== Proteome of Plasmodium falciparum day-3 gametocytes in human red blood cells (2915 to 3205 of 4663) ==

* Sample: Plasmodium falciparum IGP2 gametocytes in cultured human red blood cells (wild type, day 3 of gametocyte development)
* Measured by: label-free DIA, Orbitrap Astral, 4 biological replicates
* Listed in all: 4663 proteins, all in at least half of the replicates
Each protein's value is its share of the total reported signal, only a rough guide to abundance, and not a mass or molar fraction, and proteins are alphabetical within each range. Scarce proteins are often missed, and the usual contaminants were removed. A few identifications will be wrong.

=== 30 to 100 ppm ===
* Pre-mRNA polyadenylation factor Fip1 domain-containing protein (PF3D7_0933900)
* CCR4-NOT transcription complex subunit 5, putative (PF3D7_1006100)
* CWC16 domain-containing protein, putative (PF3D7_1015100)
* Uncharacterized protein (PF3D7_1368300)

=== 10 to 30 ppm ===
* Adenylate kinase 2 (AK2)
* Calcium-dependent protein kinase 2 (CDPK2)
* Potassium channel K1 (K1)
* Dynein heavy chain-like protein 1 (MAL7P1.162)
* Endonuclease III homolog (NTH1)
* Origin recognition complex subunit 5 (ORC5)
* Leucine-rich repeat and coiled-coil domain-containing protein PF3D7_0703800 (PF07_0014)
* Uncharacterized J domain-containing protein PF3D7_1401100 (PF14_0013)
* Putative iron transporter (PF3D7_0104100)
* Uncharacterized protein (PF3D7_0105500)
* 3'-5' exonuclease (PF3D7_0105900)
* Pre-rRNA-processing protein TSR2, putative (PF3D7_0106400)
* Surface-associated interspersed protein 1.1 (SURFIN 1.1) (PF3D7_0113100)
* Uncharacterized protein (PF3D7_0113400)
* Heat shock protein 40, type II (PF3D7_0113700)
* Octaprenyl pyrophosphate synthase (PF3D7_0202700)
* Aspartate aminotransferase (PF3D7_0204500)
* DNA repair protein RAD2, putative (PF3D7_0206000)
* Pantothenate transporter (PF3D7_0206200)
* Exosome complex component MTR3, putative (PF3D7_0209200)
* Sugar phosphate phosphatase (PF3D7_0209400)
* Uncharacterized protein (PF3D7_0215400)
* Uncharacterized protein (PF3D7_0216300)
* HotDog ACOT-type domain-containing protein (PF3D7_0217900)
* Uncharacterized protein (PF3D7_0219900)
* Cytoadherence linked asexual protein 2 (PF3D7_0220800)
* Plasmoredoxin (PF3D7_0303600)
* ATP-dependent Clp protease proteolytic subunit (PF3D7_0307400)
* Ubiquitin-protein ligase, putative (PF3D7_0313100)
* Uncharacterized protein (PF3D7_0313200)
* Uncharacterized protein (PF3D7_0315400)
* Microneme associated antigen (PF3D7_0316000)
* Uncharacterized protein (PF3D7_0318500)
* Uncharacterized protein (PF3D7_0319900)
* Protein kinase, putative (PF3D7_0321400)
* Uncharacterized protein (PF3D7_0322200)
* Regulator of initiation factor 2 (eIF2) (PF3D7_0322400)
* Uncharacterized protein (PF3D7_0323200)
* Stevor (PF3D7_0324600)
* Erythrocyte membrane protein 1, PfEMP1 (PF3D7_0400400)
* Ribosomal protein L25, putative (PF3D7_0406800)
* Transcription factor, putative (PF3D7_0407300)
* Sporozoite invasion-associated protein 1 (PF3D7_0408600)
* tRNA N6-adenosine threonylcarbamoyltransferase (PF3D7_0408900.1)
* Uncharacterized protein (PF3D7_0410500)
* Mediator of RNA polymerase II transcription subunit 8, putative (PF3D7_0411100)
* Uncharacterized protein (PF3D7_0411800)
* Erythrocyte membrane protein 1, PfEMP1 (PF3D7_0412700)
* Zinc finger protein, putative (PF3D7_0420000)
* Holo-[acyl-carrier-protein] synthase, putative (PF3D7_0420200)
* Erythrocyte membrane-associated antigen (PF3D7_0422200)
* Stevor (PF3D7_0425500)
* Large ribosomal subunit protein bL28c (PF3D7_0503000)
* Uncharacterized protein (PF3D7_0508600)
* Uncharacterized protein (PF3D7_0509300)
* 1-phosphatidylinositol 4-kinase (PF3D7_0509800)
* KHDC4/BBP-like KH-domain type I domain-containing protein (PF3D7_0510100)
* Cation-transporting ATPase (PF3D7_0516100)
* 18S rRNA (Guanine-N(7))-methyltransferase, putative (PF3D7_0522300)
* Uncharacterized protein (PF3D7_0524100)
* Zinc finger protein, putative (PF3D7_0525000)
* Structural maintenance of chromosomes protein 6, putative (PF3D7_0525200)
* Uncharacterized protein (PF3D7_0525300)
* RNA methyltransferase, putative (PF3D7_0525600)
* ADP-ribosylation factor GTPase-activating protein, putative (PF3D7_0526200.2)
* DNA replication licensing factor MCM3 (PF3D7_0527000)
* Uncharacterized protein (PF3D7_0531100)
* Uncharacterized protein (PF3D7_0532600)
* Elongation factor G (PF3D7_0602400)
* Cation/H+ antiporter (PF3D7_0603500)
* Uncharacterized protein (PF3D7_0604300)
* Uncharacterized protein (PF3D7_0608200)
* Citrate synthase-like protein, putative (PF3D7_0609200)
* Mitochondrial cardiolipin synthase, putative (PF3D7_0609400)
* AP2 domain transcription factor, putative (PF3D7_0611200)
* Myosin E, putative (PF3D7_0613900)
* Thiamine-phosphate synthase, putative (PF3D7_0614000)
* Cytosolic Fe-S cluster assembly factor NAR1, putative (PF3D7_0614200)
* FPL domain-containing protein (PF3D7_0619000.1)
* Uncharacterized protein (PF3D7_0620200)
* 16S rRNA (uracil(1498)-N(3))-methyltransferase (PF3D7_0622500)
* Uncharacterized protein (PF3D7_0624100)
* Uncharacterized protein (PF3D7_0626200)
* Mitochondrial ribosomal protein L46, putative (PF3D7_0626900)
* Peptide chain release factor 2 (PF3D7_0704900)
* Origin recognition complex subunit 2 (PF3D7_0705300)
* ATP synthase subunit C, putative (PF3D7_0705900)
* Cg7 protein (PF3D7_0709400)
* 50S ribosomal protein L1, mitochondrial, putative (PF3D7_0710900)
* Uncharacterized protein (PF3D7_0714600)
* Protein SDA1, putative (PF3D7_0716100)
* PDCD2 domain-containing protein, putative (PF3D7_0716200)
* LEM3/CDC50 family protein, putative (PF3D7_0719500)
* Exosome complex component CSL4, putative (PF3D7_0720000)
* Uncharacterized protein (PF3D7_0725400)
* DNA mismatch repair protein PMS1, putative (PF3D7_0726300)
* mTERF domain-containing protein, putative (PF3D7_0727500)
* Alpha/beta hydrolase, putative (PF3D7_0728700)
* Mitogen-activated protein kinase organizer 1, putative (PF3D7_0803300)
* AAA family ATPase, putative (PF3D7_0806000)
* Trypsin-like serine protease, putative (PF3D7_0812200)
* Ubiquitin-conjugating enzyme E2, putative (PF3D7_0812600)
* Uncharacterized protein (PF3D7_0817200)
* DNA helicase, putative (PF3D7_0818700)
* RAP domain-containing protein (PF3D7_0820400)
* Uncharacterized protein (PF3D7_0820900)
* GTP-binding protein Obg2, putative (PF3D7_0824300)
* Translation initiation factor IF-3 (PF3D7_0825200)
* Translation initiation factor IF-2, putative (PF3D7_0827100)
* Ribosomal protein L21, apicoplast, putative (PF3D7_0827500)
* SET domain protein, putative (PF3D7_0827800)
* Exported protein (Hyp9) (PF3D7_0830700)
* DnaJ protein, putative (PF3D7_0831200)
* Exoribonuclease II (PF3D7_0906000)
* Zinc finger protein, putative (PF3D7_0906600)
* GTPase-activating protein, putative (PF3D7_0907200)
* Peptide deformylase (PF3D7_0907900)
* GDP-fucose protein O-fucosyltransferase 2 (PF3D7_0909200)
* Translation elongation factor P/YeiP central domain-containing protein (PF3D7_0913400)
* GINS complex subunit Psf3, putative (PF3D7_0914800)
* Uncharacterized protein (PF3D7_0916200)
* DNA-(apurinic or apyrimidinic site) lyase (PF3D7_0917100)
* EGF-like domain-containing protein (PF3D7_0918400)
* RNA-binding protein, putative (PF3D7_0927600)
* Ribosomal RNA-processing protein 14/surfeit locus protein 6 C-terminal domain-containing protein (PF3D7_0928500)
* NifU-like protein, putative (PF3D7_0930900)
* Uncharacterized protein (PF3D7_0933100)
* AP2 domain transcription factor, putative (PF3D7_0934400)
* Lysophospholipase, putative (PF3D7_0937200)
* Plasmodium RESA N-terminal domain-containing protein (PF3D7_1001000)
* Exported lipase 2 (PF3D7_1001600)
* Uncharacterized protein (PF3D7_1002700)
* Phosducin-like protein 3, putative (PF3D7_1006600)
* Uncharacterized protein (PF3D7_1009300)
* Large ribosomal subunit protein mL43 (PF3D7_1010000)
* RecQ mediated genome instability protein 1 OB-fold domain-containing protein (PF3D7_1015400)
* Golgi re-assembly stacking protein 2 (PF3D7_1017300.2)
* Serine/threonine-protein phosphatase (PF3D7_1018200)
* 4-hydroxy-3-methylbut-2-en-1-yl diphosphate synthase (ferredoxin), chloroplastic (PF3D7_1022800)
* Uncharacterized protein (PF3D7_1023300)
* JAB1/MPN/MOV34 metalloenzyme domain-containing protein (PF3D7_1024000)
* Uncharacterized protein (PF3D7_1024900)
* Uncharacterized protein (PF3D7_1025700)
* Uncharacterized protein (PF3D7_1025900)
* RING zinc finger protein, putative (PF3D7_1028200)
* Claudin-like apicomplexan microneme protein, putative (PF3D7_1030200)
* Uncharacterized protein (PF3D7_1030300)
* N(6)-L-threonylcarbamoyladenine synthase (PF3D7_1030600)
* Phosphatidylinositol N-acetylglucosaminyltransferase subunit A, putative (PF3D7_1032400)
* Heptatricopeptide repeat-containing protein HPR1, putative (PF3D7_1033000)
* Ribosomal protein L27, putative (PF3D7_1034200)
* U2 snRNA/tRNA pseudouridine synthase, putative (PF3D7_1035000)
* Merozoite surface protein 6 (PF3D7_1035500)
* PUM-HD domain-containing protein (PF3D7_1035900)
* Uncharacterized protein (PF3D7_1038500)
* RESA-like protein with PHIST and DnaJ domains (PF3D7_1038800)
* non-specific serine/threonine protein kinase (PF3D7_1039000)
* DNA-directed RNA polymerase III subunit RPC8, putative (PF3D7_1104700.2)
* Mechanosensitive ion channel protein, putative (PF3D7_1107900)
* Uncharacterized protein (PF3D7_1110000)
* Lactoylglutathione lyase (PF3D7_1113700)
* Tyrosine--tRNA ligase (PF3D7_1117500)
* DNA mismatch repair protein MLH (PF3D7_1117800)
* Haloacid dehalogenase-like hydrolase, putative (PF3D7_1118400)
* RAP protein, putative (PF3D7_1123600)
* Kelch domain-containing protein, putative (PF3D7_1125800)
* tRNA (guanine-N(7)-)-methyltransferase (PF3D7_1127300)
* Fe-S cluster assembly protein, putative (PF3D7_1128500)
* tRNA:m(4)X modification enzyme TRM13 (PF3D7_1130600)
* Uncharacterized protein (PF3D7_1131300)
* 50S ribosomal protein L2, putative (PF3D7_1132700)
* Glycine cleavage system H protein (PF3D7_1132900)
* LEM3/CDC50 family protein, putative (PF3D7_1133300)
* Apicoplast ribosomal protein S14p/S29e, putative (PF3D7_1137500)
* Ubiquitin-related modifier 1 homolog (PF3D7_1138100)
* NADPH:adrenodoxin oxidoreductase, mitochondrial (PF3D7_1139700)
* EELM2 domain-containing protein, putative (PF3D7_1141800)
* Uncharacterized protein (PF3D7_1201900)
* Trimethylguanosine synthase (PF3D7_1202500)
* Signal recognition particle 14 kDa protein (PF3D7_1203200)
* Uncharacterized protein (PF3D7_1204700)
* Shewanella-like protein phosphatase 2 (PF3D7_1206000)
* DNA helicase (PF3D7_1211300)
* Lysine-specific histone demethylase 1, putative (PF3D7_1211600)
* SND2 domain-containing protein, putative (PF3D7_1212600.1)
* Peptidyl-prolyl cis-trans isomerase (PF3D7_1215200)
* Thrombospondin-related apical membrane protein (PF3D7_1218000)
* rRNA-processing protein, putative (PF3D7_1225400)
* Protein SOC2, putative (PF3D7_1227500)
* Uncharacterized protein (PF3D7_1229000)
* Amino acid transporter, putative (PF3D7_1231400)
* Nucleotidyltransferase, putative (PF3D7_1232900)
* Upregulated in late gametocytes ULG8 (PF3D7_1234700)
* Protein-S-isoprenylcysteine O-methyltransferase (PF3D7_1236800)
* Ubiquitin-like modifier HUB1, putative (PF3D7_1237800)
* Large ribosomal subunit protein uL23m (PF3D7_1239100)
* Uncharacterized protein (PF3D7_1242500)
* Zinc finger protein, putative (PF3D7_1243100)
* Clathrin adaptor domain-containing protein, putative (PF3D7_1246300)
* Uncharacterized protein (PF3D7_1249400)
* Leucine-rich repeat protein (PF3D7_1249600)
* Uncharacterized protein (PF3D7_1251100)
* Acyl-CoA synthetase (PF3D7_1253400)
* Early transcribed membrane protein 13 (PF3D7_1302200)
* ATP-dependent RNA helicase DHR1, putative (PF3D7_1302700)
* Uncharacterized protein (PF3D7_1303300)
* Cyclin (PF3D7_1304700)
* AP2 domain transcription factor, putative (PF3D7_1305200)
* GYF domain-containing protein, putative (PF3D7_1312100)
* Uncharacterized protein (PF3D7_1314100)
* MACRO domain-containing protein, putative (PF3D7_1314300)
* tRNA (adenine(58)-N(1))-methyltransferase (PF3D7_1315700)
* SNARE protein, putative (PF3D7_1320500)
* Uncharacterized protein (PF3D7_1320700)
* Vesicle transport protein (PF3D7_1321800)
* DEAD box helicase, putative (PF3D7_1324500)
* WD repeat-containing protein, putative (PF3D7_1326100)
* Uncharacterized protein (PF3D7_1327000)
* Uncharacterized protein (PF3D7_1329900)
* CTLH domain-containing protein, putative (PF3D7_1330500)
* Nucleotidyltransferase, putative (PF3D7_1332400)
* MSP7-like protein (PF3D7_1334300)
* Uncharacterized protein (PF3D7_1335800)
* Cyclin-dependent kinase 2 homolog (PF3D7_1337100)
* Zinc finger protein, putative (PF3D7_1337400)
* Large ribosomal subunit protein mL49 (PF3D7_1339500)
* Uncharacterized protein (PF3D7_1339600)
* Mitotic-spindle organizing protein 1, putative (PF3D7_1339800)
* Mitochondrial pyruvate carrier (PF3D7_1340800)
* Uncharacterized protein (PF3D7_1342200)
* Chloroquine resistance marker protein (PF3D7_1343800)
* Oxidation resistance protein 1 (PF3D7_1344100)
* RING-type domain-containing protein (PF3D7_1345000)
* DNA topoisomerase (PF3D7_1347100)
* Uncharacterized protein (PF3D7_1347400)
* Tyrosine kinase-like protein (PF3D7_1349300)
* Uncharacterized protein (PF3D7_1359900)
* Uncharacterized protein (PF3D7_1362800)
* CCR4 domain-containing protein 2, putative (PF3D7_1363500)
* Ferrochelatase (PF3D7_1364900)
* Nucleoside diphosphate kinase (PF3D7_1366500)
* Mitochondrial carrier protein, putative (PF3D7_1368700)
* Uncharacterized protein (PF3D7_1402900)
* Ribosomal protein L16, mitochondrial, putative (PF3D7_1404400)
* GTPase-activating protein, putative (PF3D7_1405100)
* Tubby domain-containing protein, putative (PF3D7_1406100)
* ATP-dependent Clp protease regulatory subunit ClpC (PF3D7_1406600)
* Uncharacterized protein (PF3D7_1411100.1)
* DnaJ protein, putative (PF3D7_1411300)
* PF3D7_1411400
* Deoxyhypusine synthase (PF3D7_1412600)
* Uncharacterized protein (PF3D7_1419500)
* Uncharacterized protein (PF3D7_1419600)
* Uncharacterized protein (PF3D7_1420100)
* Myosin-specific chaperone UNC, putative (PF3D7_1420200)
* Uncharacterized protein (PF3D7_1421100)
* Mitochondrial import inner membrane translocase subunit (PF3D7_1421500)
* Uncharacterized protein (PF3D7_1421800)
* Large ribosomal subunit protein bL21m (PF3D7_1422100)
* Uncharacterized protein (PF3D7_1423500)
* Uncharacterized protein (PF3D7_1425300)
* Serine/threonine-protein phosphatase 2A activator (PF3D7_1430100)
* non-specific serine/threonine protein kinase (PF3D7_1433900)
* GTPase Era, putative (PF3D7_1435800)
* GTP-binding protein, putative (PF3D7_1436500)
* Stromal-processing peptidase, putative (PF3D7_1440200)
* Geranylgeranyl transferase type-2 subunit alpha (PF3D7_1442500)
* Uncharacterized protein (PF3D7_1447100)
* LCCL domain-containing protein (PF3D7_1451600)
* Uncharacterized protein (PF3D7_1452800)
* Uncharacterized protein (PF3D7_1453200)
* Uncharacterized protein (PF3D7_1457600)
* WD repeat-containing protein, putative (PF3D7_1459200)
* valine--tRNA ligase (PF3D7_1461900)
* Uncharacterized protein (PF3D7_1462200)
* Fam-a protein (PF3D7_1463500)
* Cyclin 1 (PF3D7_1463700)
* Mitochondrial ribosomal protein S6-2, putative (PF3D7_1463800)
* WD repeat-containing protein 79, putative (PF3D7_1467200)
* CKK domain-containing protein, putative (PF3D7_1473300)
* Uncharacterized protein (PF3D7_1474200)
* Uncharacterized protein (PF3D7_1477100)
* Acyl-CoA synthetase (PF3D7_1479000)
* Adenylate kinase isoenzyme 6 homolog (PFA_0530c)
* Rh5-interacting protein (RIPR)
* Iron-sulfur cluster assembly protein SufD (SufD)
* Thymidylate kinase (TMK)